**Mus musculus Vegfc – Vascular endothelial growth factor C**

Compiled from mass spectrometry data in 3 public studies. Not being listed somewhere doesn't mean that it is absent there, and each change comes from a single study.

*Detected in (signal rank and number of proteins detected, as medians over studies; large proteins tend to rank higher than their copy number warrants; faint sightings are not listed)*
• mast cells — rank 3600 of 6600 (1 study)

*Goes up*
• IgE and IL-33 vs untreated — cultured primary mouse mast cells — 2.1-fold (n=4)
• IL-4 and IL-33 vs untreated — cultured primary mouse mast cells — 2.5-fold (n=4)
• IgE, IL-4 and IL-33 vs untreated — cultured primary mouse mast cells — 2.2-fold (n=4)

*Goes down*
• trametinib plus nintedanib (3 days) vs untreated — secreted proteins in concentrated culture supernatant of mouse 9091 pancreatic cancer cells — 2.2-fold (n=3)
• BB94 vs DMSO — conditioned medium of cultured pancreatic cancer cells derived from KPCP mouse tumors — 1.6-fold (n=3)